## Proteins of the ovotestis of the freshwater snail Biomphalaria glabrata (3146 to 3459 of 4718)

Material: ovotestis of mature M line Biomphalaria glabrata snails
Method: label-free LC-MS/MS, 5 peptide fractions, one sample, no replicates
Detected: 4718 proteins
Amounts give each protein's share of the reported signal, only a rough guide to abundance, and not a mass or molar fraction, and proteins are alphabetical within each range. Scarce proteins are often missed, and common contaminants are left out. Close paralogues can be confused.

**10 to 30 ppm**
106050371, GLTP domain-containing protein
106050590, 17S U2 SnRNP complex component HTATSF1
106050684, Uncharacterized protein
106050917, Glyoxylate reductase/hydroxypyruvate reductase
106050963, Solute carrier family 12 member 2
106050986, DUF3105 domain-containing protein
106051140, A_deaminase_N domain-containing protein
106051477, WH1 domain-containing protein
106052116, Late endosomal/lysosomal adaptor and MAPK and MTOR activator 5
106052380, Prostamide/prostaglandin F synthase
106052550, GP-PDE domain-containing protein
106052742, Ras-related GTP-binding protein
106053381, Ig-like domain-containing protein
106053852, Abhydrolase_3 domain-containing protein
106053923, Cleavage/polyadenylation specificity factor A subunit N-terminal domain-containing protein
106054191, L-serine ammonia-lyase
106054327, 2-hydroxyacyl-CoA lyase 2
106054424, MAM domain-containing protein
106054456, Cleavage and polyadenylation specificity factor subunit 3-like
106054702, Nuclear pore complex protein Nup96
106054722, PX domain-containing protein
106054785, Cellulase
106054910, Golgi to ER traffic protein 4 homolog
106055323, TYR_PHOSPHATASE_2 domain-containing protein
106055384, Uncharacterized protein
106055431, ADP-ribosylation factor-like protein 2
106055452, Uncharacterized protein LOC106055452
106055493, Intron-binding protein aquarius N-terminal domain-containing protein
106055496, Threonine ammonia-lyase
106055540, PDZ domain-containing protein
106055554, BAG domain-containing protein
106055742, Uncharacterized protein
106056028, Calpain-9-like isoform X2
106056445, ShKT domain-containing protein
106056449, Glutathione S-transferase 3, mitochondrial
106056450, Cadherin domain-containing protein
106056651, Fatty acid synthase
106056662, 6-phosphofructokinase
106057346, Ubiquitin carboxyl-terminal hydrolase
106057596, Probable lysine-specific histone demethylase 1
106057844, C3H1-type domain-containing protein
106057956, Protein MEMO1-like
106058381, WD repeat-containing protein 63
106058598, Amino_oxidase domain-containing protein
106059314, Calcineurin subunit B type 1
106059389, Rab-GAP TBC domain-containing protein
106059425, Vacuolar protein-sorting-associated protein 36
106059910, c-Myc-binding protein-like
106060318, DnaJ homolog subfamily C member 7
106060381, Uncharacterized protein
106060408, Transket_pyr domain-containing protein
106060552, Trafficking protein particle complex subunit
106060555, PIH1 domain-containing protein 1
106060634, Dynein heavy chain 1, axonemal
106060666, VWFA domain-containing protein
106060821, Uncharacterized protein
106061504, Uncharacterized protein
106061599, DUF1741 domain-containing protein
106061978, NOT2_3_5 domain-containing protein
106062711, Ig-like domain-containing protein
106062819, EF-hand domain-containing protein
106062856, Mitochondrial ornithine transporter 1
106063254, HID1 domain-containing protein
106063570, ATP-dependent Clp protease proteolytic subunit
106064338, Protein FAM91A1
106065039, FYVE-type domain-containing protein
106066082, Carboxypeptidase
106066331, Charged multivesicular body protein 1b-like
106066482, Glypican-6-like
106066504, Ras-related protein Rab-5C-like
106066644, Catenin beta-like
106067411, Fibronectin type-III domain-containing protein
106067498, WD_REPEATS_REGION domain-containing protein
106068188, AIG1-type G domain-containing protein
106068463, Peroxisomal membrane protein 2
106068605, Contactin
106068816, Exocyst complex component 7
106068915, CHDCT2 domain-containing protein
106068923, Dynein axonemal heavy chain 7
106069020, D-ser_dehydrat domain-containing protein
106069029, Uncharacterized protein
106069147, VWFA domain-containing protein
106069444, Fibronectin type-III domain-containing protein
106069455, G domain-containing protein
106069459, U2 snRNP auxiliary factor large subunit
106069684, Phosphodiesterase
106069733, MPN domain-containing protein
106070398, Protein kinase domain-containing protein
106070414, DAO domain-containing protein
106070627, EGF-like domain-containing protein
106071828, 39S ribosomal protein L28, mitochondrial
106071931, SH3 domain-containing protein
106072156, Uncharacterized protein
106072383, Dynein regulatory complex subunit 4
106072619, inositol-1,4-bisphosphate 1-phosphatase
106072861, zinc_ribbon_16 domain-containing protein
106073163, DNA helicase
106073210, H15 domain-containing protein
106073237, UBC core domain-containing protein
106073301, PPC domain-containing protein
106073527, Vacuolar protein sorting-associated protein 53 homolog
106073691, Charged multivesicular body protein 3-like
106073780, DUF155 domain-containing protein
106074162, C2 DOCK-type domain-containing protein
106074241, WD_REPEATS_REGION domain-containing protein
106074569, Matrin-type domain-containing protein
106074715, Aminoacyl-tRNA hydrolase
106074746, Cystatin domain-containing protein
106074885, Amino_oxidase domain-containing protein
106075268, Muscle LIM protein Mlp84B-like
106075901, Exocyst complex component 5
106075902, Ras-related protein Rab
106075914, Thr_synth_N domain-containing protein
106076336, Serine/threonine-protein phosphatase
106076497, Uncharacterized protein
106077595, TPH domain-containing protein
106077881, Uncharacterized protein
106077957, Phospholipid/glycerol acyltransferase domain-containing protein
106078060, EF-hand domain-containing protein
106078294, AIG1-type G domain-containing protein
106078367, Sulfotransfer_1 domain-containing protein
106078816, ABC transporter domain-containing protein
106078973, TraB domain-containing protein
106079333, VWFA domain-containing protein
106079433, Glyco_trans_2-like domain-containing protein
106079997, Uncharacterized protein
106080115, Uncharacterized protein
106080173, Transmembrane protein 256 homolog
A0A182YTT4, Glutathione peroxidase
A0A2C9JC77, Vacuolar protein sorting-associated protein 52 homolog
A0A2C9JGA6, Transmembrane protein 11-B, mitochondrial-like
A0A2C9JGZ7, Protein argonaute-1
A0A2C9JJ00, Protein kinase domain-containing protein
A0A2C9JLY5, Calponin-homology (CH) domain-containing protein
A0A2C9JM26, Protein kinase domain-containing protein
A0A2C9JNR9, NAD-dependent protein deacylase
A0A2C9JPE2, Casein kinase II subunit beta
A0A2C9JRW4, Dynein assembly factor 1, axonemal homolog
A0A2C9JV05, Probable cytosolic iron-sulfur protein assembly protein CIAO1 homolog
A0A2C9JVK3, Procollagen-proline 3-dioxygenase
A0A2C9K1L5, HDAC_interact domain-containing protein
A0A2C9K5P7, Maspardin
A0A2C9K9C5, Glycoside hydrolase family 31 N-terminal domain-containing protein
A0A2C9KAG4, Ubiquitinyl hydrolase 1
A0A2C9KBA9, Cadherin-like domain-containing protein
A0A2C9KCX2, LAM_G_DOMAIN domain-containing protein
A0A2C9KT89, GRIP domain-containing protein
A0A2C9KTI0, Uncharacterized protein
A0A2C9KV00, FYVE, RhoGEF and PH domain-containing protein 4
A0A2C9KV86, Methyltranfer_dom domain-containing protein
A0A2C9KXP5, Uncharacterized protein
A0A2C9L7V6, BSD domain-containing protein
A0A2C9L850, Nuclear pore complex protein Nup205
A0A2C9LC54, Neur_chan_LBD domain-containing protein
A0A2C9LCD5, Protein kinase domain-containing protein
A0A2C9LCW6, Thioredoxin domain-containing protein
A0A2C9LD12, Gamma-butyrobetaine dioxygenase
A0A2C9LIR3, ADH_N domain-containing protein
A0A2C9LKX3, Uncharacterized protein
A0A2C9LL52, Dynein light chain
A0A2C9LRV0, Synembryn-A
A0A2C9LRV9, FERM domain-containing protein
A0A2C9LUA1, Solute-binding protein family 3/N-terminal domain-containing protein
A0A2C9LXV3, 3-hydroxyanthranilate 3,4-dioxygenase
A0A2C9M0A0, Uncharacterized protein
A0A2C9M211, USP domain-containing protein
A0A2C9M903, Uncharacterized protein
RXR, Retinoic acid receptor RXR

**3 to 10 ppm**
106050690, CARD domain-containing protein
106050728, B30.2/SPRY domain-containing protein
106050951, IF rod domain-containing protein
106051354, Uncharacterized protein
106051609, Carboxylic ester hydrolase
106051610, HECT domain-containing protein
106051655, Uncharacterized protein LOC106051655
106051824, V-type proton ATPase subunit a
106052271, Phosphatidylinositol-3-phosphate phosphatase
106052278, RRM domain-containing protein
106052490, Uncharacterized protein LOC106052490
106052526, Alpha-L-fucosidase
106052531, RNA helicase
106052951, EF-hand domain-containing protein
106053168, RNA helicase
106053260, Protein DD3-3
106053609, Protein FAM114A2
106053785, Endoplasmic reticulum-Golgi intermediate compartment protein 3
106053884, Ubiquitin-like domain-containing protein
106054007, 28S ribosomal protein S22, mitochondrial
106054171, Dipeptidylpeptidase IV N-terminal domain-containing protein
106054310, NEDD8 ultimate buster 1
106054459, Metal cation symporter ZIP14-like
106054589, Galactose-1-phosphate uridylyltransferase
106054850, Cellulase
106055348, Actin-related protein 10
106055616, Calponin-homology (CH) domain-containing protein
106055839, Beta-N-acetylhexosaminidase
106055936, Isoleucyl-tRNA synthetase
106056255, Metallophos domain-containing protein
106056416, SANT domain-containing protein
106056573, Arm_2 domain-containing protein
106056865, RING-type E3 ubiquitin transferase
106056914, Molybdopterin molybdenumtransferase
106057042, Polysaccharide lyase 14 domain-containing protein
106057652, Acyltransf_C domain-containing protein
106058274, Guanylate cyclase
106058315, EF-hand domain-containing protein
106058682, RNA helicase
106058945, L51_S25_CI-B8 domain-containing protein
106059309, MOB kinase activator 3B-like
106060049, Chloride channel protein
106060148, AIG1-type G domain-containing protein
106060268, WD_REPEATS_REGION domain-containing protein
106060357, Ig-like domain-containing protein
106060505, DUF1731 domain-containing protein
106061291, RNA helicase
106061345, Thioredoxin domain-containing protein
106061671, Ras-related protein Rab-23
106061765, Uncharacterized protein
106061875, Probable glutathione S-transferase 7
106062508, UDP-glucuronosyltransferase
106062640, PH domain-containing protein
106062846, Cadherin domain-containing protein
106063141, FHF complex subunit HOOK-interacting protein C-terminal domain-containing protein
106063888, Sulfatase domain-containing protein
106064916, Uncharacterized protein
106064982, Peroxisomal assembly protein PEX3
106065292, Signal recognition particle 9 kDa protein
106065850, Smoothelin domain-containing protein
106065886, Non-specific serine/threonine protein kinase
106065918, protein O-GlcNAcase
106065954, Suppressor of forked domain-containing protein
106066140, Asl1-like glycosyl hydrolase catalytic domain-containing protein
106066346, Microtubule-actin cross-linking factor 1
106066436, WD_REPEATS_REGION domain-containing protein
106066464, Uncharacterized protein
106066506, Vitellogenin domain-containing protein
106066742, Decapping scavenger enzyme
106066797, MHD domain-containing protein
106067523, Uncharacterized protein
106067603, Procollagen-lysine 5-dioxygenase
106067621, WD_REPEATS_REGION domain-containing protein
106069210, Cap methyltransferase 1
106069221, Vacuolar protein sorting-associated protein 11 homolog
106069492, STAT_int domain-containing protein
106069509, Cytochrome c oxidase assembly protein COX15-like protein
106069615, Alcohol dehydrogenase-like C-terminal domain-containing protein
106070297, ATPase MORC2 chromo domain-containing protein
106070871, CRK SH3-binding GNRP
106071250, Uncharacterized protein
106071251, BTB domain-containing protein
106071528, Btz domain-containing protein
106071633, Sulfhydryl oxidase
106072007, Aromatic-L-amino-acid decarboxylase-like
106072436, CDP-diacylglycerol--inositol 3-phosphatidyltransferase
106072606, MAM domain-containing protein
106072690, Arrestin_C domain-containing protein
106072988, Aromatic-L-amino-acid decarboxylase
106073000, EF-hand domain-containing protein
106073622, CUB domain-containing protein
106073687, Nucleotide exchange factor SIL1
106073831, Large ribosomal subunit protein uL24 C-terminal domain-containing protein
106073842, Uncharacterized protein
106073888, Uncharacterized protein
106074187, Uncharacterized protein
106074858, Phosphotransferase
106076381, Dymeclin
106076694, Ig-like domain-containing protein
106076797, N-chimaerin
106076854, Epsilon-trimethyllysine 2-oxoglutarate dioxygenase
106076895, Uncharacterized protein
106077439, TOG domain-containing protein
106077978, LolA-like domain-containing protein
106078098, Sulfotransfer_1 domain-containing protein
106078240, ATP synthase mitochondrial F1 complex assembly factor 2
106078262, Uncharacterized protein
106078456, Pre-mRNA-splicing factor RBM22
106078783, Magnesium transporter protein 1
106079798, Lon protease homolog
106079925, ER membrane protein complex subunit 3
106080018, Probable methylthioribulose-1-phosphate dehydratase
106080122, Required for excision 1-B domain-containing protein-like
106080229, Protein VAC14 homolog
A0A182ZN86, PID domain-containing protein
A0A2C9JBB9, Caspase family p20 domain-containing protein
A0A2C9JCW0, Acyl-CoA dehydrogenase family member 9, mitochondrial
A0A2C9JG89, Geranylgeranyl pyrophosphate synthase-like
A0A2C9JIQ1, Solute carrier family 12 member 6
A0A2C9JKQ4, Protein kinase domain-containing protein
A0A2C9JMI6, Component of oligomeric Golgi complex 7
A0A2C9JNA0, Serine/threonine-protein kinase PLK
A0A2C9JUD4, Tetratricopeptide repeat protein 38
A0A2C9JXW3, Uncharacterized protein
A0A2C9JZZ6, MINDY_DUB domain-containing protein
A0A2C9K0M3, MOB kinase activator 2-like isoform X6
A0A2C9K3P5, Protein transport protein sec16
A0A2C9K437, HBS1-like protein
A0A2C9K6Y3, Leucine-rich repeat-containing protein 57-like isoform X2
A0A2C9KB98, Phosphatidylinositol 3-kinase regulatory subunit alpha-like isoform X5
A0A2C9KBG6, Calponin-homology (CH) domain-containing protein
A0A2C9KCB5, Tumor protein p53-inducible protein 11
A0A2C9KD18, F-spondin
A0A2C9KDS2, Uncharacterized protein
A0A2C9KVK2, PCI domain-containing protein
A0A2C9L059, DRBM domain-containing protein
A0A2C9L1J0, Robl_LC7 domain-containing protein
A0A2C9L973, Transmembrane protein
A0A2C9L9D5, CCR4-NOT transcription complex subunit 10
A0A2C9LK56, Uncharacterized protein
A0A2C9LQ25, IgGFc_binding domain-containing protein
A0A2C9LTM2, Uncharacterized protein
A0A2C9M064, Exocyst complex component Sec8
A0A2C9M1W6, Plastocyanin-like domain-containing protein
A0A2C9M341, ATP-dependent (S)-NAD(P)H-hydrate dehydratase
A0A2C9MAJ5, Sema domain-containing protein